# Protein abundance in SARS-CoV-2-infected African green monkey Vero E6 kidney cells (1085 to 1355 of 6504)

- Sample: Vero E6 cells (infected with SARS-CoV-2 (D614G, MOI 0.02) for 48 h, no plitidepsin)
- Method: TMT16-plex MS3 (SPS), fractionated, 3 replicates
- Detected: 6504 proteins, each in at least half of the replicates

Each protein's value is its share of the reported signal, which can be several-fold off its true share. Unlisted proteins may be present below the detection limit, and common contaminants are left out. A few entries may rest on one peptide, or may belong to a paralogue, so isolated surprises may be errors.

| rank | gene | description | matched species | share (%) |
| --- | --- | --- | --- | --- |
| 1085 | DDOST | Dolichyl-diphosphooligosaccharide--protein glycosyltransferase 48 kDa subunit | Homo sapiens | 0.019 |
| 1086 | XPO7 | Exportin-7 | Homo sapiens | 0.019 |
| 1087 | OGT | UDP-N-acetylglucosamine--peptide N-acetylglucosaminyltransferase 110 kDa subunit | Homo sapiens | 0.019 |
| 1088 | SBDS | Ribosome maturation protein SBDS | Homo sapiens | 0.019 |
| 1089 | SNX2 | Sorting nexin-2 | Homo sapiens | 0.019 |
| 1090 | DNAAF5 | Dynein axonemal assembly factor 5 | Homo sapiens | 0.019 |
| 1091 | FYCO1 | FYVE and coiled-coil domain-containing protein 1 | Homo sapiens | 0.019 |
| 1092 | CLIP2 | CAP-Gly domain-containing linker protein 2 | Homo sapiens | 0.019 |
| 1093 | CTNNBL1 | Beta-catenin-like protein 1 | Homo sapiens | 0.019 |
| 1094 | RAB2A | Ras-related protein Rab-2A | Homo sapiens | 0.019 |
| 1095 | POLR2B | DNA-directed RNA polymerase II subunit RPB2 | Homo sapiens | 0.019 |
| 1096 | SPG7 | Mitochondrial inner membrane m-AAA protease component paraplegin | Homo sapiens | 0.019 |
| 1097 | SRP54 | Signal recognition particle subunit SRP54 | Homo sapiens | 0.019 |
| 1098 | GUSB | Beta-glucuronidase | Chlorocebus sabaeus | 0.019 |
| 1099 | GDI1 | Rab GDP dissociation inhibitor alpha | Macaca fascicularis | 0.019 |
| 1100 | HP1BP3 | Heterochromatin protein 1-binding protein 3 | Homo sapiens | 0.019 |
| 1101 | SNF8 | Vacuolar-sorting protein SNF8 | Homo sapiens | 0.019 |
| 1102 | PAFAH1B1 | Platelet-activating factor acetylhydrolase IB subunit alpha | Macaca fascicularis | 0.019 |
| 1103 | ARPC5 | Actin-related protein 2/3 complex subunit 5 | Homo sapiens | 0.019 |
| 1104 | PITPNB | Phosphatidylinositol transfer protein beta isoform | Homo sapiens | 0.019 |
| 1105 | CUL1 | Cullin-1 | Homo sapiens | 0.019 |
| 1106 | TFIP11 | Tuftelin-interacting protein 11 | Homo sapiens | 0.019 |
| 1107 | SQOR | Sulfide:quinone oxidoreductase, mitochondrial | Homo sapiens | 0.019 |
| 1108 | ACP1 | Low molecular weight phosphotyrosine protein phosphatase | Homo sapiens | 0.019 |
| 1109 | DPYSL4 | Dihydropyrimidinase-related protein 4 | Homo sapiens | 0.019 |
| 1110 | NOC3L | Nucleolar complex protein 3 homolog | Homo sapiens | 0.018 |
| 1111 | HARS1 | Histidine--tRNA ligase, cytoplasmic | Homo sapiens | 0.018 |
| 1112 | SYMPK | Symplekin | Homo sapiens | 0.018 |
| 1113 | SRM | Spermidine synthase | Homo sapiens | 0.018 |
| 1114 | KIF1A | Kinesin-like protein KIF1A | Homo sapiens | 0.018 |
| 1115 | PITPNA | Phosphatidylinositol transfer protein alpha isoform | Homo sapiens | 0.018 |
| 1116 | DOCK9 | Dedicator of cytokinesis protein 9 | Homo sapiens | 0.018 |
| 1117 | CPSF3 | Cleavage and polyadenylation specificity factor subunit 3 | Homo sapiens | 0.018 |
| 1118 | NUP188 | Nucleoporin NUP188 | Homo sapiens | 0.018 |
| 1119 | THOC5 | THO complex subunit 5 | Homo sapiens | 0.018 |
| 1120 | RPL36 | Large ribosomal subunit protein eL36 | Homo sapiens | 0.018 |
| 1121 | BZW2 | eIF5-mimic protein 1 | Homo sapiens | 0.018 |
| 1122 | UQCRC2 | Cytochrome b-c1 complex subunit 2, mitochondrial | Homo sapiens | 0.018 |
| 1123 | ARHGAP18 | Rho GTPase-activating protein 18 | Homo sapiens | 0.018 |
| 1124 | METAP1 | Methionine aminopeptidase 1 | Homo sapiens | 0.018 |
| 1125 | UCHL5 | Ubiquitin carboxyl-terminal hydrolase isozyme L5 | Homo sapiens | 0.018 |
| 1126 | DPP3 | Dipeptidyl peptidase 3 | Homo sapiens | 0.018 |
| 1127 | SARS1 | Serine--tRNA ligase, cytoplasmic | Macaca fascicularis | 0.018 |
| 1128 | TMX3 | Protein disulfide-isomerase TMX3 | Homo sapiens | 0.018 |
| 1129 | PPM1B | Protein phosphatase 1B | Homo sapiens | 0.018 |
| 1130 | PSMB7 | Proteasome subunit beta type-7 | Homo sapiens | 0.018 |
| 1131 | SMS | Spermine synthase | Homo sapiens | 0.018 |
| 1132 | RNF20 | E3 ubiquitin-protein ligase BRE1A | Homo sapiens | 0.018 |
| 1133 | MOV10 | Helicase MOV-10 | Homo sapiens | 0.018 |
| 1134 | PIK3C3 | Phosphatidylinositol 3-kinase catalytic subunit type 3 | Homo sapiens | 0.018 |
| 1135 | ARFIP1 | Arfaptin-1 | Homo sapiens | 0.018 |
| 1136 | THUMPD1 | THUMP domain-containing protein 1 | Homo sapiens | 0.018 |
| 1137 | BCAS2 | Pre-mRNA-splicing factor SPF27 | Homo sapiens | 0.018 |
| 1138 | SACM1L | Phosphatidylinositol-3-phosphatase SAC1 | Homo sapiens | 0.018 |
| 1139 | OSBP | Oxysterol-binding protein 1 | Homo sapiens | 0.018 |
| 1140 | SEMA3C | Semaphorin-3C | Homo sapiens | 0.018 |
| 1141 | IPO4 | Importin-4 | Homo sapiens | 0.018 |
| 1142 | TPMT | Thiopurine S-methyltransferase | Chlorocebus sabaeus | 0.018 |
| 1143 | IGF2R | Cation-independent mannose-6-phosphate receptor | Homo sapiens | 0.018 |
| 1144 | PPAT | Amidophosphoribosyltransferase | Homo sapiens | 0.018 |
| 1145 | CLPP | ATP-dependent Clp protease proteolytic subunit, mitochondrial | Homo sapiens | 0.018 |
| 1146 | UBE2Z | Ubiquitin-conjugating enzyme E2 Z | Homo sapiens | 0.018 |
| 1147 | GLS | Glutaminase kidney isoform, mitochondrial | Homo sapiens | 0.018 |
| 1148 | TSFM | Elongation factor Ts, mitochondrial | Homo sapiens | 0.018 |
| 1149 | EIF1AX | Eukaryotic translation initiation factor 1A, X-chromosomal | Homo sapiens | 0.018 |
| 1150 | AHSA1 | Activator of 90 kDa heat shock protein ATPase homolog 1 | Homo sapiens | 0.018 |
| 1151 | FTSJ3 | pre-rRNA 2'-O-ribose RNA methyltransferase FTSJ3 | Pongo abelii | 0.018 |
| 1152 | SNX1 | Sorting nexin-1 | Macaca fascicularis | 0.018 |
| 1153 | MAP4K5 | Mitogen-activated protein kinase kinase kinase kinase 5 | Homo sapiens | 0.018 |
| 1154 | ZNF598 | E3 ubiquitin-protein ligase ZNF598 | Homo sapiens | 0.018 |
| 1155 | PSMD4 | 26S proteasome non-ATPase regulatory subunit 4 | Homo sapiens | 0.018 |
| 1156 | NRDC | Nardilysin | Homo sapiens | 0.018 |
| 1157 | FDPS | Farnesyl pyrophosphate synthase | Homo sapiens | 0.018 |
| 1158 | PHF6 | PHD finger protein 6 | Homo sapiens | 0.018 |
| 1159 | SRSF3 | Serine/arginine-rich splicing factor 3 | Homo sapiens | 0.018 |
| 1160 | WAPL | Wings apart-like protein homolog | Homo sapiens | 0.018 |
| 1161 | NAPRT | Nicotinate phosphoribosyltransferase | Homo sapiens | 0.018 |
| 1162 | HGS | Hepatocyte growth factor-regulated tyrosine kinase substrate | Homo sapiens | 0.018 |
| 1163 | KDM3B | Lysine-specific demethylase 3B | Homo sapiens | 0.018 |
| 1164 | STUB1 | E3 ubiquitin-protein ligase CHIP | Homo sapiens | 0.018 |
| 1165 | ALYREF | THO complex subunit 4 | Homo sapiens | 0.018 |
| 1166 | TEX10 | Testis-expressed protein 10 | Homo sapiens | 0.018 |
| 1167 | FSCN1 | Fascin | Homo sapiens | 0.018 |
| 1168 | ITSN1 | Intersectin-1 | Homo sapiens | 0.018 |
| 1169 | UTP15 | U3 small nucleolar RNA-associated protein 15 homolog | Homo sapiens | 0.018 |
| 1170 | SFXN1 | Sideroflexin-1 | Homo sapiens | 0.018 |
| 1171 | KIF15 | Kinesin-like protein KIF15 | Homo sapiens | 0.018 |
| 1172 | BIN1 | Myc box-dependent-interacting protein 1 | Homo sapiens | 0.018 |
| 1173 | DECR2 | Peroxisomal 2,4-dienoyl-CoA reductase [(3E)-enoyl-CoA-producing] | Homo sapiens | 0.018 |
| 1174 | PAPOLA | Poly(A) polymerase alpha | Homo sapiens | 0.018 |
| 1175 | HSDL2 | Hydroxysteroid dehydrogenase-like protein 2 | Pongo abelii | 0.018 |
| 1176 | DTYMK | Thymidylate kinase | Homo sapiens | 0.018 |
| 1177 | NAPG | Gamma-soluble NSF attachment protein | Homo sapiens | 0.017 |
| 1178 | STIM1 | Stromal interaction molecule 1 | Homo sapiens | 0.017 |
| 1179 | PHLDB2 | Pleckstrin homology-like domain family B member 2 | Homo sapiens | 0.017 |
| 1180 | PCYT2 | Ethanolamine-phosphate cytidylyltransferase | Homo sapiens | 0.017 |
| 1181 | TBC1D15 | TBC1 domain family member 15 | Homo sapiens | 0.017 |
| 1182 | IK | Protein Red | Homo sapiens | 0.017 |
| 1183 | LUC7L2 | Putative RNA-binding protein Luc7-like 2 | Homo sapiens | 0.017 |
| 1184 | SPECC1L | Cytospin-A | Homo sapiens | 0.017 |
| 1185 | DAP3 | Small ribosomal subunit protein mS29 | Homo sapiens | 0.017 |
| 1186 | SVIL | Supervillin | Homo sapiens | 0.017 |
| 1187 | DDX39B | Spliceosome RNA helicase DDX39B | Homo sapiens | 0.017 |
| 1188 | TCOF1 | Treacle protein | Homo sapiens | 0.017 |
| 1189 | CDH2 | Cadherin-2 | Homo sapiens | 0.017 |
| 1190 | FUS | RNA-binding protein FUS | Homo sapiens | 0.017 |
| 1191 | PAK2 | Serine/threonine-protein kinase PAK 2 | Homo sapiens | 0.017 |
| 1192 | PSMA5 | Proteasome subunit alpha type-5 | Homo sapiens | 0.017 |
| 1193 | RPS26 | Small ribosomal subunit protein eS26 | Homo sapiens | 0.017 |
| 1194 | U2AF2 | Splicing factor U2AF 65 kDa subunit | Homo sapiens | 0.017 |
| 1195 | UBL4A | Ubiquitin-like protein 4A | Homo sapiens | 0.017 |
| 1196 | IGFBP3 | Insulin-like growth factor-binding protein 3 | Homo sapiens | 0.017 |
| 1197 | SMARCC1 | SWI/SNF complex subunit SMARCC1 | Homo sapiens | 0.017 |
| 1198 | GNL1 | Guanine nucleotide-binding protein-like 1 | Macaca fascicularis | 0.017 |
| 1199 | BICC1 | Protein bicaudal C homolog 1 | Homo sapiens | 0.017 |
| 1200 | MROH1 | Maestro heat-like repeat-containing protein family member 1 | Homo sapiens | 0.017 |
| 1201 | ISCU | Iron-sulfur cluster assembly enzyme ISCU | Homo sapiens | 0.017 |
| 1202 | AP3M1 | AP-3 complex subunit mu-1 | Homo sapiens | 0.017 |
| 1203 | RTF1 | RNA polymerase-associated protein RTF1 homolog | Homo sapiens | 0.017 |
| 1204 | NUP214 | Nuclear pore complex protein Nup214 | Homo sapiens | 0.017 |
| 1205 | FAM136A | Protein FAM136A | Homo sapiens | 0.017 |
| 1206 | SNRPA | U1 small nuclear ribonucleoprotein A | Homo sapiens | 0.017 |
| 1207 | PTGES3 | Prostaglandin E synthase 3 | Homo sapiens | 0.017 |
| 1208 | UBFD1 | Ubiquitin domain-containing protein UBFD1 | Homo sapiens | 0.017 |
| 1209 | STAU1 | Double-stranded RNA-binding protein Staufen homolog 1 | Homo sapiens | 0.017 |
| 1210 | ADNP | Activity-dependent neuroprotector homeobox protein | Homo sapiens | 0.017 |
| 1211 | CAMK2D | Calcium/calmodulin-dependent protein kinase type II subunit delta | Homo sapiens | 0.017 |
| 1212 | DDX41 | Probable ATP-dependent RNA helicase DDX41 | Homo sapiens | 0.017 |
| 1213 | ANXA3 | Annexin A3 | Homo sapiens | 0.017 |
| 1214 | SAMHD1 | Deoxynucleoside triphosphate triphosphohydrolase SAMHD1 | Homo sapiens | 0.017 |
| 1215 | AQR | RNA helicase aquarius | Homo sapiens | 0.017 |
| 1216 | ANKFY1 | Rabankyrin-5 | Homo sapiens | 0.017 |
| 1217 | RPL13 | Large ribosomal subunit protein eL13 | Homo sapiens | 0.017 |
| 1218 | PRMT3 | Protein arginine N-methyltransferase 3 | Homo sapiens | 0.017 |
| 1219 | ACO1 | Cytoplasmic aconitate hydratase | Homo sapiens | 0.017 |
| 1220 | UBE3A | Ubiquitin-protein ligase E3A | Homo sapiens | 0.017 |
| 1221 | HEATR5B | HEAT repeat-containing protein 5B | Homo sapiens | 0.017 |
| 1222 | STAU2 | Double-stranded RNA-binding protein Staufen homolog 2 | Homo sapiens | 0.017 |
| 1223 | KIDINS220 | Kinase D-interacting substrate of 220 kDa | Homo sapiens | 0.017 |
| 1224 | GNAS | Guanine nucleotide-binding protein G(s) subunit alpha isoforms XLas | Homo sapiens | 0.017 |
| 1225 | MOGS | Mannosyl-oligosaccharide glucosidase | Homo sapiens | 0.017 |
| 1226 | AP1M1 | AP-1 complex subunit mu-1 | Homo sapiens | 0.017 |
| 1227 | DBI | Acyl-CoA-binding protein | Homo sapiens | 0.017 |
| 1228 | ACOT7 | Cytosolic acyl coenzyme A thioester hydrolase | Homo sapiens | 0.017 |
| 1229 | GAK | Cyclin-G-associated kinase | Homo sapiens | 0.017 |
| 1230 | MTPN | Myotrophin | Homo sapiens | 0.017 |
| 1231 | DNAJC19 | Mitochondrial import inner membrane translocase subunit TIM14 | Homo sapiens | 0.017 |
| 1232 | CEBPZ | CCAAT/enhancer-binding protein zeta | Homo sapiens | 0.017 |
| 1233 | KPNA2 | Importin subunit alpha-1 | Homo sapiens | 0.017 |
| 1234 | NUP54 | Nucleoporin p54 | Homo sapiens | 0.017 |
| 1235 | APEH | Acylamino-acid-releasing enzyme | Homo sapiens | 0.017 |
| 1236 | NAA25 | N-alpha-acetyltransferase 25, NatB auxiliary subunit | Homo sapiens | 0.016 |
| 1237 | TMED7 | Transmembrane emp24 domain-containing protein 7 | Homo sapiens | 0.016 |
| 1238 | GBE1 | 1,4-alpha-glucan-branching enzyme | Homo sapiens | 0.016 |
| 1239 | AIMP2 | Aminoacyl tRNA synthase complex-interacting multifunctional protein 2 | Homo sapiens | 0.016 |
| 1240 | RAB10 | Ras-related protein Rab-10 | Homo sapiens | 0.016 |
| 1241 | POLR1E | DNA-directed RNA polymerase I subunit RPA49 | Homo sapiens | 0.016 |
| 1242 | SRPRA | Signal recognition particle receptor subunit alpha | Homo sapiens | 0.016 |
| 1243 | DLG1 | Disks large homolog 1 | Homo sapiens | 0.016 |
| 1244 | STK10 | Serine/threonine-protein kinase 10 | Homo sapiens | 0.016 |
| 1245 | CHAMP1 | Chromosome alignment-maintaining phosphoprotein 1 | Homo sapiens | 0.016 |
| 1246 | SEC24C | Protein transport protein Sec24C | Homo sapiens | 0.016 |
| 1247 | ARAP1 | Arf-GAP with Rho-GAP domain, ANK repeat and PH domain-containing protein 1 | Homo sapiens | 0.016 |
| 1248 | RIF1 | Telomere-associated protein RIF1 | Homo sapiens | 0.016 |
| 1249 | YWHAB | 14-3-3 protein beta/alpha | Homo sapiens | 0.016 |
| 1250 | ETFA | Electron transfer flavoprotein subunit alpha, mitochondrial | Macaca fascicularis | 0.016 |
| 1251 | VPS29 | Vacuolar protein sorting-associated protein 29 | Homo sapiens | 0.016 |
| 1252 | RBBP7 | Histone-binding protein RBBP7 | Homo sapiens | 0.016 |
| 1253 | TBL2 | Transducin beta-like protein 2 | Homo sapiens | 0.016 |
| 1254 | POFUT1 | GDP-fucose protein O-fucosyltransferase 1 | Homo sapiens | 0.016 |
| 1255 | DDX24 | ATP-dependent RNA helicase DDX24 | Homo sapiens | 0.016 |
| 1256 | COPS3 | COP9 signalosome complex subunit 3 | Homo sapiens | 0.016 |
| 1257 | MCTS1 | Malignant T-cell-amplified sequence 1 | Homo sapiens | 0.016 |
| 1258 | ECHDC1 | Ethylmalonyl-CoA decarboxylase | Homo sapiens | 0.016 |
| 1259 | LIG1 | DNA ligase 1 | Homo sapiens | 0.016 |
| 1260 | CPSF6 | Cleavage and polyadenylation specificity factor subunit 6 | Homo sapiens | 0.016 |
| 1261 | TPD52 | Tumor protein D52 | Homo sapiens | 0.016 |
| 1262 | PALS2 | Protein PALS2 | Homo sapiens | 0.016 |
| 1263 | TAOK1 | Serine/threonine-protein kinase TAO1 | Homo sapiens | 0.016 |
| 1264 | DCAF13 | DDB1- and CUL4-associated factor 13 | Pongo abelii | 0.016 |
| 1265 | WDR12 | Ribosome biogenesis protein WDR12 | Homo sapiens | 0.016 |
| 1266 | EPB41L3 | Band 4.1-like protein 3 | Homo sapiens | 0.016 |
| 1267 | USP8 | Ubiquitin carboxyl-terminal hydrolase 8 | Homo sapiens | 0.016 |
| 1268 | PCM1 | Pericentriolar material 1 protein | Homo sapiens | 0.016 |
| 1269 | HSPD1 | 60 kDa heat shock protein, mitochondrial | Pongo abelii | 0.016 |
| 1270 | DDAH1 | N(G),N(G)-dimethylarginine dimethylaminohydrolase 1 | Homo sapiens | 0.016 |
| 1271 | EIF3G | Eukaryotic translation initiation factor 3 subunit G | Homo sapiens | 0.016 |
| 1272 | CPD | Carboxypeptidase D | Homo sapiens | 0.016 |
| 1273 | RNH1 | Ribonuclease inhibitor | Homo sapiens | 0.016 |
| 1274 | ERCC2 | General transcription and DNA repair factor IIH helicase subunit XPD | Homo sapiens | 0.016 |
| 1275 | STIP1 | Stress-induced-phosphoprotein 1 | Homo sapiens | 0.016 |
| 1276 | RUFY1 | RUN and FYVE domain-containing protein 1 | Homo sapiens | 0.016 |
| 1277 | LACTB | Serine beta-lactamase-like protein LACTB, mitochondrial | Homo sapiens | 0.016 |
| 1278 | GTF2B | Transcription initiation factor IIB | Homo sapiens | 0.016 |
| 1279 | HIP1R | Huntingtin-interacting protein 1-related protein | Homo sapiens | 0.016 |
| 1280 | CHP1 | Calcineurin B homologous protein 1 | Homo sapiens | 0.016 |
| 1281 | FHL2 | Four and a half LIM domains protein 2 | Homo sapiens | 0.016 |
| 1282 | DOCK10 | Dedicator of cytokinesis protein 10 | Homo sapiens | 0.016 |
| 1283 | KIF21A | Kinesin-like protein KIF21A | Homo sapiens | 0.016 |
| 1284 | DNM2 | Dynamin-2 | Homo sapiens | 0.016 |
| 1285 | SAFB | Scaffold attachment factor B1 | Pongo abelii | 0.016 |
| 1286 | TTC27 | Tetratricopeptide repeat protein 27 | Pongo abelii | 0.016 |
| 1287 | ERGIC1 | Endoplasmic reticulum-Golgi intermediate compartment protein 1 | Homo sapiens | 0.016 |
| 1288 | ERH | Enhancer of rudimentary homolog | Homo sapiens | 0.016 |
| 1289 | KIF3B | Kinesin-like protein KIF3B | Homo sapiens | 0.016 |
| 1290 | YME1L1 | ATP-dependent zinc metalloprotease YME1L1 | Homo sapiens | 0.016 |
| 1291 | XPNPEP1 | Xaa-Pro aminopeptidase 1 | Homo sapiens | 0.016 |
| 1292 | HDAC2 | Histone deacetylase 2 | Homo sapiens | 0.016 |
| 1293 | PGAM5 | Serine/threonine-protein phosphatase PGAM5, mitochondrial | Homo sapiens | 0.016 |
| 1294 | PPIH | Peptidyl-prolyl cis-trans isomerase H | Homo sapiens | 0.016 |
| 1295 | ANKLE2 | Ankyrin repeat and LEM domain-containing protein 2 | Homo sapiens | 0.016 |
| 1296 | MGLL | Monoglyceride lipase | Homo sapiens | 0.016 |
| 1297 | PACS1 | Phosphofurin acidic cluster sorting protein 1 | Homo sapiens | 0.016 |
| 1298 | PNPO | Pyridoxine-5'-phosphate oxidase | Homo sapiens | 0.016 |
| 1299 | CFL2 | Cofilin-2 | Homo sapiens | 0.016 |
| 1300 | ALDH1B1 | Aldehyde dehydrogenase X, mitochondrial | Homo sapiens | 0.016 |
| 1301 | RCN2 | Reticulocalbin-2 | Homo sapiens | 0.016 |
| 1302 | BTAF1 | TATA-binding protein-associated factor 172 | Homo sapiens | 0.016 |
| 1303 | SPCS2 | Signal peptidase complex subunit 2 | Macaca fascicularis | 0.016 |
| 1304 | RFC1 | Replication factor C subunit 1 | Homo sapiens | 0.016 |
| 1305 | GNL2 | Nucleolar GTP-binding protein 2 | Homo sapiens | 0.016 |
| 1306 | PYCR2 | Pyrroline-5-carboxylate reductase 2 | Macaca fascicularis | 0.016 |
| 1307 | LCLAT1 | Lysocardiolipin acyltransferase 1 | Homo sapiens | 0.016 |
| 1308 | GMPR2 | GMP reductase 2 | Homo sapiens | 0.016 |
| 1309 | OAT | Ornithine aminotransferase, mitochondrial | Homo sapiens | 0.016 |
| 1310 | DRG2 | Developmentally-regulated GTP-binding protein 2 | Homo sapiens | 0.016 |
| 1311 | SFXN3 | Sideroflexin-3 | Homo sapiens | 0.016 |
| 1312 | ACTL6A | Actin-like protein 6A | Homo sapiens | 0.015 |
| 1313 | STAMBP | STAM-binding protein | Homo sapiens | 0.015 |
| 1314 | STAG1 | Cohesin subunit SA-1 | Homo sapiens | 0.015 |
| 1315 | TMED4 | Transmembrane emp24 domain-containing protein 4 | Homo sapiens | 0.015 |
| 1316 | CYP3A5 | Cytochrome P450 3A5 | Homo sapiens | 0.015 |
| 1317 | CIP2A | Protein CIP2A | Homo sapiens | 0.015 |
| 1318 | EMC8 | ER membrane protein complex subunit 8 | Homo sapiens | 0.015 |
| 1319 | CHD1 | Chromodomain-helicase-DNA-binding protein 1 | Homo sapiens | 0.015 |
| 1320 | PYCR3 | Pyrroline-5-carboxylate reductase 3 | Homo sapiens | 0.015 |
| 1321 | NAA35 | N-alpha-acetyltransferase 35, NatC auxiliary subunit | Homo sapiens | 0.015 |
| 1322 | THOC1 | THO complex subunit 1 | Homo sapiens | 0.015 |
| 1323 | VIPAS39 | Spermatogenesis-defective protein 39 homolog | Homo sapiens | 0.015 |
| 1324 | EIF4G3 | Eukaryotic translation initiation factor 4 gamma 3 | Homo sapiens | 0.015 |
| 1325 | EPS15 | Epidermal growth factor receptor substrate 15 | Homo sapiens | 0.015 |
| 1326 | UPP1 | Uridine phosphorylase 1 | Homo sapiens | 0.015 |
| 1327 | PTPRK | Receptor-type tyrosine-protein phosphatase kappa | Homo sapiens | 0.015 |
| 1328 | DLGAP4 | Disks large-associated protein 4 | Homo sapiens | 0.015 |
| 1329 | APMAP | Adipocyte plasma membrane-associated protein | Homo sapiens | 0.015 |
| 1330 | EIF3H | Eukaryotic translation initiation factor 3 subunit H | Homo sapiens | 0.015 |
| 1331 | NOL6 | Nucleolar protein 6 | Homo sapiens | 0.015 |
| 1332 | ALDOC | Fructose-bisphosphate aldolase C | Homo sapiens | 0.015 |
| 1333 | RDH11 | Retinol dehydrogenase 11 | Homo sapiens | 0.015 |
| 1334 | SCARB2 | Lysosome membrane protein 2 | Homo sapiens | 0.015 |
| 1335 | ANAPC5 | Anaphase-promoting complex subunit 5 | Homo sapiens | 0.015 |
| 1336 | APIP | Methylthioribulose-1-phosphate dehydratase | Homo sapiens | 0.015 |
| 1337 | CD9 | CD9 antigen | Chlorocebus sabaeus | 0.015 |
| 1338 | ILKAP | Integrin-linked kinase-associated serine/threonine phosphatase 2C | Homo sapiens | 0.015 |
| 1339 | ELOC | Elongin-C | Homo sapiens | 0.015 |
| 1340 | STT3B | Dolichyl-diphosphooligosaccharide--protein glycosyltransferase subunit STT3B | Homo sapiens | 0.015 |
| 1341 | GTF3C1 | General transcription factor 3C polypeptide 1 | Homo sapiens | 0.015 |
| 1342 | RPL38 | Large ribosomal subunit protein eL38 | Homo sapiens | 0.015 |
| 1343 | CUL2 | Cullin-2 | Homo sapiens | 0.015 |
| 1344 | FABP5 | Fatty acid-binding protein 5 | Homo sapiens | 0.015 |
| 1345 | PLEKHA5 | Pleckstrin homology domain-containing family A member 5 | Homo sapiens | 0.015 |
| 1346 | SKP1 | S-phase kinase-associated protein 1 | Homo sapiens | 0.015 |
| 1347 | PLOD1 | Procollagen-lysine,2-oxoglutarate 5-dioxygenase 1 | Pongo abelii | 0.015 |
| 1348 | LYPLA2 | Acyl-protein thioesterase 2 | Homo sapiens | 0.015 |
| 1349 | ALDH6A1 | Methylmalonate-semialdehyde/malonate-semialdehyde dehydrogenase [acylating], mitochondrial | Homo sapiens | 0.015 |
| 1350 | TTC28 | Tetratricopeptide repeat protein 28 | Homo sapiens | 0.015 |
| 1351 | HINT2 | Adenosine 5'-monophosphoramidase HINT2 | Homo sapiens | 0.015 |
| 1352 | PHF3 | PHD finger protein 3 | Homo sapiens | 0.015 |
| 1353 | LSM12 | Protein LSM12 | Homo sapiens | 0.015 |
| 1354 | SPECC1 | Cytospin-B | Homo sapiens | 0.015 |
| 1355 | ATP1B1 | Sodium/potassium-transporting ATPase subunit beta-1 | Macaca fascicularis | 0.015 |